== 60S ribosomal protein L26 (I79_002702) in Cricetulus griseus [G3GY47] ==

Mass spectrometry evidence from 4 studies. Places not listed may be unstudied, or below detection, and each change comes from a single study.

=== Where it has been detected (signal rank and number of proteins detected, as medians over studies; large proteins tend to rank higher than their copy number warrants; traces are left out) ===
* CHO-K1GS cells: no. 170 of 4700 (1 study)
* CHO-K1 cells: no. 260 of 4400 (3 studies, 150 to 810)

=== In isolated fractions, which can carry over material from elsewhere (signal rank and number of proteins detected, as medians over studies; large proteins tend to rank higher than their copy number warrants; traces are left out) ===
* CHO cells, subcellular fractions pooled: no. 160 of 4600 (1 study)